**At4g39420, Spatacsin carboxy-terminus protein, Arabidopsis thaliana**

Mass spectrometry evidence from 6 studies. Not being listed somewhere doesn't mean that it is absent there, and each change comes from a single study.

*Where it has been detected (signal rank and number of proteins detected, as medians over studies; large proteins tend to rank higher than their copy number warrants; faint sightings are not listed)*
- root: #3900 of 6600 (3 studies, 3300 to 4300)
- whole plant: #5500 of 8400 (2 studies, 4100 to 6900)

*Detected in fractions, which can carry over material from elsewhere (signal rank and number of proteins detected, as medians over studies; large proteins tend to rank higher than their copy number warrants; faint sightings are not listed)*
- seed, polysomes: #1400 of 6400 (1 study)

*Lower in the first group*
- proUBQ10::sfGFP-MfnG (OMY-producing) vs wild type — shoots of 14-day-old Arabidopsis thaliana seedlings grown on MS Gelzan plates — 2× (n=3)